# crybb1l3, Crystallin, beta B1, like 3 in Danio rerio [A7E2I4]

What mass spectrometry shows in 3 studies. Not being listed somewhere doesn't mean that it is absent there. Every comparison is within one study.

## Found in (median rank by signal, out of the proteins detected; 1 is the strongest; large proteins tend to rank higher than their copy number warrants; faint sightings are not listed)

eye — no. 390 of 1700 (2 studies, 220 to 550)

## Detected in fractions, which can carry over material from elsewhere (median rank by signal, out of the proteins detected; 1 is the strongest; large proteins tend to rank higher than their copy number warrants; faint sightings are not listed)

lens, nucleus — no. 130 of 1500 (1 study)
lens, cortex — no. 220 of 1600 (1 study)

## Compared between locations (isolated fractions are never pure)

lens nucleus vs lens cortex [lens of adult wild-type AB zebrafish]: 1.8x higher (n=3)